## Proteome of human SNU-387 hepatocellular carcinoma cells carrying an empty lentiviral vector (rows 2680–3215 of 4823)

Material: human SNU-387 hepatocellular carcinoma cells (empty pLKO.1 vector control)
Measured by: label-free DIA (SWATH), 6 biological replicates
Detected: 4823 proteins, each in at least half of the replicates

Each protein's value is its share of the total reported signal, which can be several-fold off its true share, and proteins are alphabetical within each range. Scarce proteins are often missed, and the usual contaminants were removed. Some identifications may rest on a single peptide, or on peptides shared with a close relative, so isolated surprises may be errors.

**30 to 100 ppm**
AAAS
AACS
ABCB7
ABCC3
ABI1
ACADSB
ACBD3
ACOT13
ADI1
ADISSP
AFG3L2
AGK
AGO2
AIDA
AIMP2
AK3
AK4
AKAP8L
ALDH16A1
ALDH1L2
ALDH3B1
AMIGO2
ANAPC2
ANGPTL2
ANKLE2
ANKRD13A
ANKRD13D
ANKRD52
ANTXR1
AP1G1
AP3M1
APLP2
APOE
APOL2
AQR
ARFGAP3
ARFGEF1
ARID1B
ARIH2
ARL2
ARL2BP
ARMCX3
ASAP1
ASAP3
ASL
ATG16L1
ATP5ME
ATP6V0C
ATP6V0D1
ATP6V1C1
ATRN
ATXN2
ATXN3
AXL
B4GALT1
BAG3
BARGIN/SH3BP1
BCAR1
BCKDHA
BET1
BPNT1
BPNT2
BRD4
BUB1B
C4A
CAB39
CAB39L/CAB39
CALM1/CALM2/CALM3
CAMK2G/CAMK2D
CARM1
CASK
CAV2
CAVIN3
CBFB
CBL
CCDC43
CD46
CD47
CDCA8
CDIPT
CDK4
CDK5
CENPB
CEP55
CERS2
CERT1
CFTR
CHAF1B
CHCHD6
CHD3/CHD4
CHM
CHMP7
CHTOP
CIC
CISD1
CLASP1
CLCC1
CLDN4
CLMP
CLPP
CLPX
CMAS
CNOT10
CNOT7
CNPY4
COASY
COG3
COL4A2
COPE
COPS2
COPS7A
COPZ1
CORO2A
COX20
CPD
CPNE2
CRIP2
CROT
CRYBG1
CRYZ
CRYZL1
CSNK2A2
CSTF3
CTSL
CUEDC1
CUL4B
CUTC
CWC27
CYB5R1
CYB5R4
CYBC1
CYP20A1
DAB2
DBR1
DCAF7
DCBLD1
DCK
DCPS
DEGS1
DHCR7
DHX8
DLGAP4
DLGAP5
DNAAF5
DNAJB12
DNAJB14
DNAJB2
DNAJB4
DNAJB6
DNAJC11
DPF2
DPY19L1
DR1
DTD1
DUSP12
DYNLL2
EEF1E1
ELP2
EMILIN3
ENSA
EPB41
EPB41L1
EPS15
ERGIC3
ETFDH
EXOC1
EXOC7
EXOSC9
F10
FAM83H
FDFT1
FIS1
FKBP11
FKBP7
FKRP
FNTB
FOXK1
FRYL
FTO
GABPA
GADD45GIP1
GALM
GALNT1
GALNT7
GAR1
GATD1
GATD3
GCFC2
GEMIN4
GET4
GGA1
GGCX
GHDC
GIT2
GLG1
GLUL
GOLGA2
GOLPH3
GOLT1B
GPAT3
GPD1L
GPRC5A
GPRC5C
GRSF1
GSPT2
GSTM2
GTPBP4
GYS1
H6PD
HARS2
HAUS6
HDAC2
HEATR6
HIP1R
HK2
HMGXB4
HS2ST1
HSD17B11
HSPA13
HTRA2
HYCC1
IDH3B
IFITM3
IGBP1
IGSF8
IKBKB
INPPL1
INTS13
IPO11
IRF2BPL
JAGN1
JMJD6
KCNF1
KCTD14
KIF14
KIF22
KIF2A
KIF9
KNSTRN
L1CAM
LAMB2
LANCL2
LARP4B
LGALS3
LIG3
LNPEP
LPCAT3
LRCH1
LSM14A
LSM6
LUC7L2
MAP1S
MAP3K2
MAPK8/MAPK9
MAPK9
MAPRE2
MCCC1
MCCC2
METAP2
MFAP1
MGST2
MICALL1
MIER1
MINDY3
MIPEP
MMAB
MMP3
MOB4
MOCS3
MPZL1
MRPL20
MRPL23
MRPL39
MRPL54
MRPL9
MRPS2
MRPS7
MRTO4
MTA3
MTPN
MTX2
MYO6
NAE1
NAPRT
NCAPG2
NCK1
NDUFA10
NDUFA6
NDUFA7
NDUFAF3
NDUFS7
NDUFS8
NEDD1
NEDD4
NEU1
NFKB2
NGDN
NIFK
NIP7
NKRF
NME3
NMNAT1
NOSIP
NPC1
NPEPL1
NRP1
NSUN5
NT5C
NTPCR
NUBP2
NUF2
NUP37
NXF1
OLFML2A
ORC5
OSBPL2
OTULIN
OXCT1
P3H2
P3H3
PAIP1
PAK4
PAPOLA
PARD3
PARN
PBK
PCDHGB5
PCID2
PDCD2
PDCL
PDPR
PEF1
PELP1
PEPD
PFKFB3
PFN3
PGAM5
PGP
PHF14
PHIP
PHLDB1
PIGU
PIK3C2A
PIK3C3
PIK3R4
PITPNM1
PLAU
PLIN2
POGLUT3
POLE3
POLR1D
POLR2A
POLR2B
POLR2C
POLR2H
POSTN
PPCS
PPIF
PPIG
PPIH
PPIL4
PPM1A
PPP2CA
PPP2R2C
PRIM2
PRKAB1
PRKCD
PRKRA
PRMT5
PROCR
PRP4K
PRRC2A
PSMB10
PSME4
PTPN12
PTPN2
PTPN9
PURA
PUS1
PUS7
QRSL1
QTRT1
RAB12
RAB27A
RAB33B
RAB3D/RAB3B/RAB13/…
RAD18
RAF1/BRAF
RAP1A
RAP2A/RAP2B/RAP2C
RBBP7
RBBP9
RBFOX2
RBM12B
RBM17
RBM22
RBMS3
RBPMS
RDH13
REXO2
RFC1
RHOBTB3
RHOG
RIC8A
RIF1
RING1
RNF214
RPL36A/RPL36AL
RRAGC
RRAS2
RRP12
RRS1
RSL24D1
RSRC2
RTF1
RTRAF
RUFY1
SACM1L
SARS2
SART3
SCAMP1
SCFD2
SCPEP1
SCRN1
SCRN3
SDF2
SEC24B
SELENBP1
SELENOS
SERF2
SETD7
SF3A2
SH3GLB1
SH3GLB2
SHPK
SHTN1
SIRPA
SKP1
SLAIN2
SLC25A11
SLC35B2
SLC67A1
SMARCA4
SMARCA5/SMARCA1
SMPD4
SNF8
SNRPC
SNW1
SNX27
SNX6
SORBS2
SORT1
SPAG7
SPC25
SPEN
SPNS1
SPR
SRC
SRGAP2
SRI
SRP19
SSU72
STAG1
STAG2
STARD3NL
STIM1
STRN3
STX16
STX6
STX7
STXBP2
STXBP5
SUMF2
SYNE2
SYNJ2BP
TACC3
TATDN1
TBC1D20
TBCD
TBL2
TCIRG1
TGFB2
THOC5
THUMPD1
THY1
TIMM44
TJP2
TKFC
TMCO1
TMEM165
TMEM181
TMEM201
TMEM205
TMEM245
TMLHE
TMPPE
TMX3
TNFAIP2
TNPO2/TNPO1
TNXB
TOE1
TOLLIP
TOM1L2
TOR1A
TOX4
TPP1
TRAF2
TRAM1
TRIM11
TRIP11
TRMT112
TUBGCP2
TXNIP
TXNL4A
UBA5
UBASH3B
UBE2J1
UBE2R2
UBE3C
UCHL3
UNC93B1
UQCRB
URI1
VAMP8
VPS16
VPS25
VPS50
VTI1A
WDR82
XAB2
XPOT
YME1L1
ZC3H15
ZMAT2
ZNF324/ZNF324B
ZNF326